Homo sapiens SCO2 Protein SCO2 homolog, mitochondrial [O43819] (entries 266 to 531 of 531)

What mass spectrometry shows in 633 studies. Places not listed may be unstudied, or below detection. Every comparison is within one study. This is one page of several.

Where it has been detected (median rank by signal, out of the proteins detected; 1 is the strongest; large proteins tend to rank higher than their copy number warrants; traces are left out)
• lung — #4200 of 8800 (3 studies, 3400 to 4700)
• astrocytes (Homo sapiens with Human immunodeficiency virus 1 with Severe acute respiratory syndrome coronavirus 2) — #3400 of 5600 (1 study)
• brain endothelial cells — #4200 of 8500 (1 study)
• enteroids — #3600 of 6300 (1 study)
• jejunal mucosa — #3600 of 6400 (1 study)
• urothelial cells (Homo sapiens with BK polyomavirus) — #3900 of 7500 (1 study)
• lung adenocarcinoma cells — #3800 of 7100 (2 studies, 2200 to 5500)
• liver endothelial cells — #4200 of 8400 (1 study)
• melanoma — #3600 of 6100 (2 studies, 3200 to 3900)
• nasal epithelium ALI culture — #3000 of 4300 (1 study)
• nasal epithelium ALI culture (Homo sapiens with Severe acute respiratory syndrome coronavirus 2) — #3000 of 4300 (1 study)
• tumor pericytes — #3400 of 5600 (1 study)
• colorectal tumor — #4100 of 8000 (2 studies, 4000 to 4200)
• MM6 cells — #3500 of 5900 (1 study)
• induced neurons — #4000 of 7600 (3 studies, 3500 to 4200)
• RD cells — #4100 of 7700 (2 studies, 2100 to 6000)
• luminal progenitor cells — #3500 of 5800 (1 study)
• bronchial epithelial cells — #3400 of 5500 (1 study)
• ME-1 cells — #3500 of 5800 (1 study)
• 1321N1 cells — #4900 of 11000 (1 study)
• Caco-2 cells (Homo sapiens with Severe acute respiratory syndrome coronavirus 2) — #3400 of 5200 (3 studies, 3400 to 4200)
• urothelial cells — #4000 of 7500 (1 study)
• tumor — #3700 of 6200 (1 study)
• liver metastasis — #3900 of 7000 (1 study)
• gingival fibroblasts (Homo sapiens with Human alphaherpesvirus 1) — #3400 of 5200 (1 study)
• mobilized peripheral blood CD34+ cells — #4300 of 8300 (1 study)
• pancreatic islets — #3900 of 6900 (1 study)
• TT cells — #4200 of 8100 (1 study)
• SK-N-BE(2) cells (Homo sapiens with Human alphaherpesvirus 3) — #3500 of 5600 (1 study)
• H460 cells — #3800 of 6500 (1 study)
• MRC-5 cells (Homo sapiens with Simian adenovirus Y25 with Severe acute respiratory syndrome coronavirus 2) — #3700 of 5900 (1 study)
• brain microvascular endothelial cells — #3800 of 6500 (2 studies, 3600 to 4100)
• Mono-Mac-6 cells — #3700 of 6000 (1 study)
• LS180 cells — #5000 of 11000 (1 study)
• EA.hy926 cells — #4200 of 7900 (2 studies, 4200 to 4300)
• mesangial cells — #4000 of 6800 (1 study)
• SH-SY5Y cells — #4400 of 8600 (8 studies, middle half 4000 to 5100)
• telencephalic organoids — #3700 of 5900 (1 study)
• Flp-In 293 cells — #4200 of 7700 (1 study)
• bronchial epithelial cells (Homo sapiens with Severe acute respiratory syndrome coronavirus 2) — #3500 of 5400 (1 study)
• HEL cells — #3600 of 5500 (1 study)
• AC16 cells — #3900 of 6500 (2 studies, 3800 to 3900)
• lung tumor — #4000 of 6800 (2 studies, 3300 to 4700)
• GP2d cells — #3800 of 6200 (1 study)
• umbilical vein endothelial cells — #3700 of 5900 (2 studies, 3400 to 4100)
• pancreatic neuroendocrine neoplasm — #4100 of 7000 (1 study)
• Mast97 cells — #4600 of 8700 (1 study)
• OPM-2 cells — #4400 of 8100 (1 study)
• prostate cancer organoids — #4100 of 7100 (1 study)
• MDA-MB-231 cells — #4100 of 6800 (10 studies, middle half 3700 to 4200)
• SNU-423 cells — #4000 of 6600 (1 study)
• glioblastoma cells — #4600 of 8700 (2 studies, 4300 to 4900)
• K562 cells — #4200 of 7400 (10 studies, middle half 3500 to 4600)
• Jurkat cells — #4300 of 7500 (4 studies, 3600 to 4900)
• Ewing sarcoma cells — #4200 of 7300 (1 study)
• Ishikawa cells — #4100 of 6800 (1 study)
• A549 cells (Homo sapiens with Influenza B virus) — #3600 of 5300 (1 study)
• GAMG cells — #4300 of 7400 (1 study)
• MRC-5 cells — #3800 of 5900 (1 study)
• iPSC-derived cardiac cells — #4100 of 6800 (1 study)
• cancer-associated fibroblasts — #4100 of 6700 (2 studies, 3900 to 4300)
• synovial fibroblasts — #3900 of 6000 (1 study)
• HUVEC — #4700 of 8500 (3 studies, 3800 to 6000)
• U2OS cells — #4500 of 8000 (5 studies, 4300 to 6100)
• EGI-1 cells — #3900 of 5800 (1 study)
• NB1 cells — #4600 of 8300 (2 studies, 3800 to 5500)
• MDA-MB-231-LM2 cells — #3800 of 5600 (1 study)
• induced pluripotent stem cells — #4500 of 7800 (7 studies, 2400 to 5700)
• HEL92.1.7 cells — #3900 of 5800 (1 study)
• mesenchymal stem cells — #4200 of 6800 (1 study)
• SET-2 cells — #3900 of 5900 (1 study)
• DKFZ-BT66 cells — #3900 of 5700 (1 study)
• KBM-7 cells — #4500 of 7500 (1 study)
• BT-474 cells — #4600 of 7700 (2 studies, 3500 to 5600)
• A375 cells — #4300 of 6800 (7 studies, 2800 to 4600)
• KCNR cells — #4900 of 8700 (1 study)
• cultured breast cell line — #4400 of 6900 (1 study)
• fibroblasts (Homo sapiens with Murine respirovirus) — #4500 of 7300 (1 study)
• LPS141 cells — #4300 of 6600 (1 study)
• SU.86.86 cells — #4800 of 7900 (1 study)
• medulloblastoma — #4900 of 8200 (1 study)
• MAST109 cells — #5000 of 8700 (1 study)
• skin organoid epidermis — #4500 of 7100 (1 study)
• medulloblastoma tumor — #4900 of 8300 (1 study)
• U1 cells (Homo sapiens with Human immunodeficiency virus 1) — #4400 of 6400 (1 study)
• embryoid bodies — #4600 of 7200 (1 study)
• THP-1 macrophages (Homo sapiens with Vaccinia virus) — #4600 of 7200 (1 study)
• SK-MEL-2 cells — #4400 of 6600 (1 study)
• iPSC-derived microglia — #4500 of 6700 (2 studies, 4400 to 4700)
• hESC-derived organoids — #4700 of 7200 (1 study)
• iPSC-derived retinal pigment epithelium — #4800 of 7600 (1 study)
• embryonic stem cells — #5000 of 8100 (4 studies, 4000 to 6000)
• MelJuSo cells — #4600 of 6700 (1 study)
• KYSE-270 cells — #5100 of 8300 (1 study)
• iPSC-derived neuronal cells — #4900 of 7600 (1 study)
• placenta barrier model — #4700 of 7000 (1 study)
• cholangiocytes — #4900 of 7500 (1 study)
• A-498 cells — #4900 of 7400 (1 study)
• JJN-3 cells — #5200 of 8400 (1 study)
• HFFF-TERT fibroblasts (Homo sapiens with human cytomegalovirus) — #4900 of 7300 (1 study)
• iPSC-derived astrocytes (Homo sapiens with JC polyomavirus) — #5000 of 7600 (1 study)
• MEL202 R625G-DEG cells — #5100 of 7900 (1 study)
• BT-20 cells — #5200 of 8100 (1 study)
• LS1034 cells — #5100 of 7900 (1 study)
• HFFF-TERT fibroblasts (Homo sapiens with Human betaherpesvirus 5) — #5200 of 7800 (1 study)
• ovarian tumor — #5000 of 7300 (1 study)
• NALM-6 cells — #5400 of 8100 (1 study)
• LP-1 cells — #5400 of 8100 (1 study)
• ARPE-19 cells — #5700 of 8300 (1 study)
• iPSC-derived neural cells — #5700 of 8300 (1 study)
• kidney tubular epithelial cells — #6100 of 9200 (1 study)

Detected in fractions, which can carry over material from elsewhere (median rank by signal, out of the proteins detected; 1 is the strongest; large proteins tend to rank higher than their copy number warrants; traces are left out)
• HCT116 cells, mitochondria — #370 of 2700 (1 study)
• HEK293 cells, mitochondria — #420 of 3100 (6 studies, 310 to 820)
• MOLM-13 cells, mitochondria — #370 of 2100 (1 study)
• HEK293T cells, mitochondria — #510 of 2800 (3 studies, 470 to 700)
• HAP1 cells, mitochondria — #620 of 2700 (1 study)
• IMR-90 cells, insoluble fraction — #1300 of 7300 (1 study)
• K562 cells, mitochondria — #860 of 3100 (1 study)
• IMR-90 cells, soluble fraction — #1700 of 7100 (1 study)
• glioblastoma cells, mitochondria-associated membranes — #2100 of 7500 (1 study)

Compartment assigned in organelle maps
• mitochondrion — U2OS cells, NCI-H1568 cells, NCI-H1975 cells, NCI-H727 cells, Flp-In 293 cells, MRC-5 cells, fibroblasts, liver, HEK293 cells, SGBS adipocytes, THP-1 cells, iNeurons, A549 cells

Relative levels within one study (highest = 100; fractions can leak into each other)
• SK-BR-3 cells 100, BT-549 cells 82, HCC1569 cells 70, LCC2 cells 61, down to HCC1937 cells 47
• foreskin fibroblasts 100, induced pluripotent stem cells 58, embryoid bodies 57
• HL-60 cells 100, MV4-11 cells 98, NB4 cells 74, PLB-985 cells 69, down to KG-1a cells 14
• G-361 cells 100, SK-MEL-3 cells 74, SK-MEL-1 cells 65, A375 cells 32, down to SH-4 cells 26
• TT cells 100, KYSE-270 cells 53, SU.86.86 cells 52, COR-L24 cells 11
• SK-BR-3 cells membranes 100, Caco-2 cells membranes 59, PNT2 cells membranes 15
• HEK293T cells 100, CAL-33 cells 23, Jurkat cells 21, SK-N-AS cells 17
• HEK293T cells 100, HCT116 cells 68, RPE1 cells 53, U2OS cells 41
• Hep3B cells 100, HepG2 cells 64, HLE cells 52, HuH-1 cells 51, down to SNU-182 cells 10
• NCI-H1975 cells 100, NCI-H2030 cells 76, BLM cells 69, MCF7 cells 66, down to Jurkat cells 34
• Hep3B cells 100, HepG2 cells 64, PH5CH-LTm cells 62, HLE cells 53, down to SNU-182 cells 10
• fractions of HEK293T cells: whole 100, REEP5-positive ER membrane vesicles 53, microsomes 52
• fractions of MDA-MB-231 cells: motile vesicles 100, blebbisomes 96, large extracellular vesicles 37, small extracellular vesicles 1

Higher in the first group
• human 22Rv1 prostate cancer cells vs human RWPE-1 benign prostate epithelial cells | 22Rv1 prostate cancer cells vs benign RWPE-1 cells, both in MEM | 4.5× (n=3)
• primary B cells isolated from human peripheral blood and cultured | EBV infection (2 days) vs uninfected | 1.6× (n=3)
• primary B cells isolated from human peripheral blood and cultured | EBV infection (4 days) vs uninfected | 2× (n=3)
• primary B cells isolated from human peripheral blood and cultured | EBV infection (7 days) vs uninfected | 2.3× (n=3)
• primary B cells isolated from human peripheral blood and cultured | EBV infection (14 days) vs uninfected | 2.4× (n=3)
• primary B cells isolated from human peripheral blood and cultured | EBV infection (28 days) vs uninfected | 2.4× (n=3)
• human bone marrow-derived mesenchymal stromal cells expanded in culture | adipogenic differentiation (14 days) vs undifferentiated | 2.7× (n=5)
• human Caco-2 cells | TNFa-mix vs untreated | 1.7× (n=6)
• colorectal carcinoma tissue vs colorectal adenoma tissue | colorectal cancer vs adenoma | 4.3× (n=30)
• 10-week cortical organoids differentiated from human induced pluripotent stem cells vs human induced pluripotent stem cells (UCLiOO017-A-1 line) | cortical organoids (BrainPhys medium) vs undifferentiated iPSCs | 2.1× (n=3)
• cultured human cells | STM METTL3 inhibitor vs DMSO | 1.6× (n=4)
• normal human dermal fibroblasts cultured in vitro | conversion into adipocyte-like cells vs non-converted fibroblasts | 2× (n=6)
• human neocortex-derived neuroepithelial stem cell cultures | 60 days of differentiation vs undifferentiated stem cells | 1.7× (n=3)
• human neocortex-derived neuroepithelial stem cell cultures | 90 days of differentiation vs undifferentiated stem cells | 2× (n=3)
• adipocytes differentiated in culture from stromal vascular fraction cells of human subcutaneous adipose tissue | rosiglitazone vs solvent control | 6.4× (n=7)
• microdissected parenchymal regions of pancreas from pancreatic ductal adenocarcinoma patients | neoplastic parenchyma vs histologically healthy acinar parenchyma | 2.4× (n=9)
• human HEK293 cells | MFN2-FLAG re-expression vs MFN2 knockout | 1.6× (n=5)
• human HFF-1 foreskin fibroblasts | HCMV infection (72 h) vs mock, in ZAP knockout cells | 1.7× (n=4)
• human HMC3 microglial cells | Torin2 (24 h) vs DMSO | 1.7× (n=3)
• human Hs578T breast cancer cells | CD44 siRNA knockdown vs control | 1.4× (n=3)
• NP-40-insoluble fraction of human IMR90 lung fibroblasts | replicative senescent vs proliferative, both ATP-supplemented | 1.5× (n=4)
• proliferative early-passage human IMR90 lung fibroblasts | Inflachromene (5 days) vs untreated | 1.7× (n=3)
• induced hepatocytes differentiated from human iPSCs in culture vs human induced pluripotent stem cells | induced hepatocytes vs iPSCs, both control | 1.8× (n=5)
• human hiPSC-derived Ngn2-induced neurons vs human hiPSCs | Ngn2-induced neurons (18 days) vs hiPSCs | 5.1× (n=2)
• day-12 induced neurons derived from human H9 embryonic stem cells | ATG12 knockout vs wild type | 1.3× (n=3)
• human iPSC-derived cells carrying doxycycline-inducible NGN2, cultured feeder-free | day 7 of neuronal induction vs undifferentiated iPSCs | 1.6× (n=3)
• human iPSC-derived cells carrying doxycycline-inducible NGN2, cultured feeder-free | day 14 of neuronal induction vs undifferentiated iPSCs | 1.9× (n=3)
• human induced pluripotent stem cells differentiated into keratinocytes in culture | day 17 of differentiation vs day 0 | 2.4× (n=5)
• human KOLF2.1J iPSCs differentiated into neurons in culture | day 7 of neuronal differentiation vs undifferentiated iPSCs | 2× (n=5)
• human KOLF2.1J iPSCs differentiated into neurons in culture | day 10 of neuronal differentiation vs undifferentiated iPSCs | 2× (n=5)
• human KOLF2.1J iPSCs differentiated into neurons in culture | day 14 of neuronal differentiation vs undifferentiated iPSCs | 1.9× (n=5)
• human KOLF2.1J iPSCs differentiated into neurons in culture | day 21 of neuronal differentiation vs undifferentiated iPSCs | 2.4× (n=5)
• human KOLF2.1J iPSCs differentiated into neurons in culture | day 28 of neuronal differentiation vs undifferentiated iPSCs | 1.9× (n=5)
• human Ff-I01 iPSCs differentiated into hepatocyte-like cells in 2D culture | day 4 of differentiation vs day 0 iPSCs | 2.2× (n=2)
• human Ff-I01 iPSCs differentiated into hepatocyte-like cells in 2D culture | day 7 of differentiation vs day 0 iPSCs | 2.7× (n=3)
• human Ff-I01 iPSCs differentiated into hepatocyte-like cells in 2D culture | day 9 of differentiation vs day 0 iPSCs | 1.9× (n=3)
• human Ff-I01 iPSCs differentiated into hepatocyte-like cells in 2D culture | day 11 of differentiation vs day 0 iPSCs | 2.4× (n=3); this study has 3 more such comparisons
• human K562 chronic myeloid leukemia cells and their imatinib-resistant derivative ImR | imatinib-resistant ImR vs parental K562, both drug-free | 1.6× (n=4)
• adjacent non-tumour kidney tissue from patients with chromophobe renal cell carcinoma | chromophobe renal cell carcinoma tumour vs adjacent healthy kidney tissue | 1.7× (n=10)
• left ventricular myocardial tissue of human adults | aortic valve stenosis vs mitral valve regurgitation | 2.4× (n=17)
• fresh-frozen tumour tissue from patients with liver or bile duct cancers | hepatocellular carcinoma vs intrahepatic cholangiocarcinoma on normal liver | 1.7× (n=6)
• human LNCaP prostate cancer cells vs human RWPE-1 benign prostate epithelial cells | LNCaP prostate cancer cells vs benign RWPE-1 cells, both in MEM | 4× (n=3)
• laser-microdissected cells from FFPE lymph node tissue of a patient with composite lymphoma | classical Hodgkin lymphoma cells vs small lymphocytic lymphoma cells | quantified only in cHL (n=4, technical repeats)
• human OMM2.5 uveal melanoma cells expressing Cas9 with a doxycycline-inducible CDS2 sgRNA | doxycycline-induced CDS2 knockout vs DMSO vehicle | 1.3× (n=3)
• human PANC-1 pancreatic cancer cells | RMC-7977 (168 h) vs DMSO | 1.8× (n=3)
• pancreatic cells differentiated in vitro from human embryonic stem cell line HUES8 | day 59 duct-like organoids vs day 13 pancreatic progenitors | 1.4× (n=3)
• human PaTu-8988T pancreatic cancer cells | 5 uM brequinar (24 h) vs DMSO | 1.4× (n=3)
• human SH-SY5Y neuroblastoma cells | FT671 vs DMSO, undifferentiated | 2.5× (n=3)
• human SH-SY5Y neuroblastoma cells | retinoic acid in 10% FBS for 6 days vs undifferentiated | 1.9× (n=3)
• human THP-1 cells | Semliki Forest virus infection vs mock | 1.6× (n=4)
• PMA-differentiated human THP-1 macrophages vs human THP-1 cells | PMA-differentiated M0 macrophages vs undifferentiated THP-1 monocytes | 2.6× (n=3)
• human U937 promonocytic cells | DON vs untreated | 1.8× (n=3)
• human U937 promonocytic cells | DON plus prostratin vs untreated | 1.7× (n=3)
• human UM-Chor1 chordoma cells expressing Cas9 | TBXT-inhibiting DARPin D4 vs control DARPin E3_5, both with non-targeting sgRNA | 2.6× (n=3)
• human UM-Chor1 chordoma cells expressing Cas9 | TBXT-inhibiting DARPin D4 vs control DARPin E3_5, both with IGFBP3 knockout | 2.2× (n=3)

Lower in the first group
• brain organoids derived from human induced pluripotent stem cells | prototypic OROV BeAn infection vs mock | 1.8× (n=3)
• human C3A hepatocellular carcinoma cells | 3D culture vs 2D culture | 1.8× (n=3)
• extracellular vesicles isolated from the interstitium of human colon tissue | colon tumour vs non-tumour mucosa | 3.2× (n=10)
• cultured human cells | covalent PIN1 inhibitor CL71 vs DMSO | 1.3× (n=2)
• esophageal biopsies from humans | Barrett's esophagus vs normal esophagus | 2.8× (n=5)
• human Hap1 cells | chloroquine vs untreated, both DDI2 knockout | 1.5× (n=2)
• human HCT116 colorectal carcinoma cells | auranofin vs untreated control | 2× (n=3)
• human HEK293 cells | MRPS27 knockout vs wild type | 2.2× (n=4)
• human HEK293 cells | MRPS31 knockout vs wild type | 3× (n=4)
• mitochondria isolated from human HEK293 cells | YME1L siRNA vs control siRNA, in Tim8b knockout | 1.6× (n=3)
• human HEK293 cells | MFN2 knockout vs wild type | 1.8× (n=5)
• human HEK293 cells | COX6B1 knockout vs wild type | 2× (n=3)
• human HEK293 cells | ATP5F1B knockout vs wild type | 1.9× (n=3)
• human HEK293T cells | chronic heat stress 39 °C for 1 day vs 37 °C, wild type | 1.5× (n=3)
• human HEK293T cells | chronic heat stress 39 °C for 1 day vs 37 °C, Hsp90β knockout | 1.5× (n=3)
• human HEK293T cells | chronic heat stress 39 °C for 4 days vs 37 °C, Hsp90β knockout | 1.5× (n=3)
• AIFM1 complex size-exclusion fractions (100-200 kDa) of lysates from human HEK293T cells | AIFM1 knockout vs wild type | quantified only in Wild type (n=4)
• immature hepatocytes (day 16 of differentiation) derived from human embryonic stem cells | HNF4A DNA-binding domain deletion vs wild type, at day 16 | 2.5× (n=4)
• human HL-60 acute myeloid leukemia cells | venetoclax-azacitidine resistant subline vs parental | 1.8× (n=4)
• human HL-60 clone 15 cells | sodium butyrate (0.5 mM, 5 days) vs undifferentiated | 1.6× (n=4)
• human imBMEP-A immortalized bone marrow erythroid progenitor cells | day 7 vs day 0 of differentiation | 2.3× (n=8)
• human induced pluripotent stem cells 201B7 vs human dermal fibroblasts HDF1388 in culture | iPSC 201B7 vs parental dermal fibroblasts | 1.8× (n=3)
• human K029A melanoma cells | chronic BRAF-inhibitor resistant vs parental, both DMSO-treated | 2.2× (n=3)
• lysosomes isolated by Lyso-IP from human K562 CRISPRi cells (total lysosomal extract) | MYLIP knockdown vs non-targeting control | 1.3× (n=3)
• lysosomes isolated by Lyso-IP from human K562 CRISPRi cells (total lysosomal extract) | ATP6V1E1 knockdown vs non-targeting control | 1.4× (n=3)
• liver tissue from patients with hepatocellular carcinoma | hepatocellular carcinoma tumor vs adjacent non-tumor tissue | 1.5× (n=124)
• RIPA-soluble protein fraction of human liver tissue | severe alcohol-related hepatitis vs healthy liver | 1.7× (n=11)
• membrane proteins from human lung adenocarcinoma cell lines | CL1-5 cell line vs CL1-0 cell line | 3.1× (n=3)
• human MDA-MB-231 triple-negative breast cancer cells | TR-57 (150 nM, 48 h) vs DMSO vehicle | 2× (n=11)
• human MDA-MB-231 breast cancer cells vs human MCF-10A breast epithelial cells | MDA-MB-231 triple-negative breast cancer cells vs non-tumorigenic MCF-10A cells | 2.1× (n=9)
• human ReNcell neural stem cells differentiated into neurons | day 3 vs day 0 of neuronal induction, 2D culture | 1.4× (n=2)
• human ReNcell neural stem cells differentiated into neurons | day 8 vs day 0 of neuronal induction, 2D culture | 1.6× (n=2)
• in vitro differentiated human SGBS adipocytes | 10 µM TBBPA vs DMSO (8 days) | 1.9× (n=4)

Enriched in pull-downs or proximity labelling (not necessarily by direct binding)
• anti-FLAG pull-downs from human BT-16 atypical teratoid rhabdoid tumor cells | 3xFLAG-AMBRA1 pull-down vs 3xFLAG alone, both with pevonedistat | quantified only in BT16 AMBRA1 inhibitor (n=5)
• anti-GFP pull-downs from human ERCC1-deficient cells expressing GFP constructs | GFP-ERCC1 R156W pull-down vs GFP alone, untreated | quantified only in R156W (n=4)
• anti-GFP pull-downs from human ERCC1-deficient cells expressing GFP constructs | GFP-ERCC1 R156W pull-down vs GFP alone, after UV | quantified only in R156W UV (n=4)
• anti-FLAG pull-downs from human cultured cells | COX4-Flag pull-down vs COA7 knockout control | 7.6× (n=3)
• anti-FLAG pull-downs from DSP cross-linked human cultured cells | COA7-Flag pull-down vs wild-type control pull-down, galactose medium | quantified only in COA7-Flag galactose (n=3)
• anti-FLAG pull-downs from human cultured cells | FLAG-DICER pull-down vs empty vector pull-down, both with control siRNA | quantified only in DICER siCTRL (n=3)
• GFP-Trap pull-downs from human HEK-293 T-REx Flp-In cells | GFP-METTL9 pull-down vs GFP alone | 5× (n=3)
• anti-FLAG pull-downs from human HEK293 cells | Flag-OCIAD2 pull-down vs control | 5.5× (n=3)
• streptavidin pull-downs of biotinylated proteins from human HEK293 cells expressing BioID2 fusions | nsp1-BioID2 pull-down vs BioID2-HA control pull-down | quantified only in nsp1-BioID2 (n=2)
• anti-FLAG pull-downs from human HEK293 cells | FLAG-SFXN4 pull-down vs control pull-down | 5.3× (n=3)
• anti-FLAG pull-downs from human HEK293 cells | COX4-FLAG pull-down vs untagged control | 2.8× (n=3)
• anti-GFP pull-downs from human HEK293 cells infected with ASFV | GFP-MGF360-21R pull-down vs GFP alone | quantified only in MGF360-21R (n=3)
• anti-HA immunoprecipitates from human HEK293 Flp-In T-REx cells lysed under native conditions | HA-ALR pull-down vs mock pull-down | quantified only in ALR-HA (n=4)
• anti-HA pull-downs from human HEK293 cells | CPOX-HA pull-down vs mock | 3.6× (n=4)
• GlcNAz click-chemistry pull-downs from human HEK293T cells | GlcNAz labeling vs no GlcNAz | 7.5× (n=3)
• antibody-guided proximity-labeling pull-downs from human HEK293T cells | anti-SSBP1 antibody vs control IgG | quantified only in SSBP1 antibody (n=3)
• antibody-guided proximity-labeling pull-downs from human HEK293T cells | anti-TOMM20 antibody vs control IgG | 6.4× (n=3)
• anti-FLAG pull-downs from human HEK293T cells | FLAG-SCRIB pull-down vs control pull-down | quantified only in SCRIB bait (n=9)
• anti-GFP pull-downs from human HEK293T cells transiently expressing GFP-fusion proteins | GFP-TRIB3 pull-down vs GFP alone | 11× (n=3)
• anti-GFP pull-downs from human HEK293T cells transiently expressing GFP-fusion proteins | GFP-TRIB3 N-terminal deletion pull-down vs GFP alone | 11× (n=3)
• anti-GFP pull-downs from human HEK293T cells transiently expressing GFP-fusion proteins | GFP-TRIB3 C-terminal deletion pull-down vs GFP alone | 10× (n=3)
• anti-FLAG pull-downs from human HEK293T cells expressing NLRP1-FLAG vs anti-FLAG pull-downs from human HEK293T cells expressing GFP-FLAG | NLRP1-FLAG pull-down vs GFP-FLAG pull-down | 2×
• anti-EGFP pull-downs from human HEK293T cells | EGFP-SEPT6 with RID-CA pull-down vs empty vector control | quantified only in SEPT6 + RID-CA (n=3)
• anti-HA pull-downs from human HEK293T AIFM1 knockout cells | AIFM1-HA pull-down vs mock | quantified only in AIFM1-HA (n=4)
• anti-Flag pull-downs from human HEK293T cells | Flag-p62 pull-down vs empty vector pull-down | quantified only in Flag-p62 (n=3)
• anti-FLAG pull-downs from mitochondria of human HEK293T cells | TOMM22-FLAG pull-down vs empty vector pull-down | 2× (n=4)
• anti-GFP pull-downs from human HEK293T cells transfected with GFP constructs | BBS6-GFP pull-down vs GFP alone | quantified only in BBS6 bait (n=4)
• anti-His pull-downs from human HEK293T Flp-In T-REx cells after DSP cross-linking and digitonin lysis | AFG3L2-His pull-down vs cells without His-tagged bait | 6.6× (n=4)
• anti-His pull-downs from human HEK293T Flp-In T-REx cells after DSP cross-linking and digitonin lysis | AFG3L2 E408Q-His pull-down vs cells without His-tagged bait | 4.7× (n=4)
• anti-FLAG pull-downs from human Huh7 cells | ATG7(2) pull-down vs empty vector pull-down | 9.3× (n=3)
• anti-FLAG pull-downs from human Huh7 cells | ATG7(2) pull-down vs uninduced control pull-down | 12× (n=3)
• StcE E447D mucin pull-downs from human K562 leukemia cell lysate vs human K562 leukemia cell lysate | StcE E447D pull-down vs unenriched lysate | 7.2× (n=3)
• anti-HA pull-downs from human SH-SY5Y cells stably expressing HA-FLAG-tagged proteins | HA-FLAG-CCNF pull-down vs HA-FLAG-TBC1D7 pull-down | 11× (n=3)

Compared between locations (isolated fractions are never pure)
• Homo sapiens A549 cells | late vs early endosomes, infected without amphotericin B | 2.2× higher (n=3)
• Homo sapiens CD4+ T cells | membrane/organelle fraction vs cytosol, resting cells | 3.7× higher (n=3)
• Homo sapiens | fibroblasts vs iPSCs | 1.6× higher (n=3)
• human HEK293T cells expressing cleavable epitope-tagged REEP5 | microsomes vs cell lysate | 2× lower (n=3)
• human HEK293T cells expressing cleavable epitope-tagged SEC61b | microsomes vs cell lysate | 2.7× lower (n=3)
• Homo sapiens | hepatic stellate cells vs hepatocytes | 3.5× lower (n=3)
• Homo sapiens | Huh-7 Lunet hepatoma cells vs HEK293 cells | quantified only in HEK293 (n=4)
• Homo sapiens | liver sinusoidal endothelial cells vs hepatocytes | 3.8× lower (n=3)
• extracellular vesicles from human MDA-MB-231 breast cancer cells | MoVes vs small EVs | 63× higher (n=3)
• Homo sapiens | ductal organoids vs exocrine tissue | 3.2× higher (n=2)
• Homo sapiens | PC3 vs 22RV1 cells, both vehicle controls in full medium | 4.3× lower (n=2)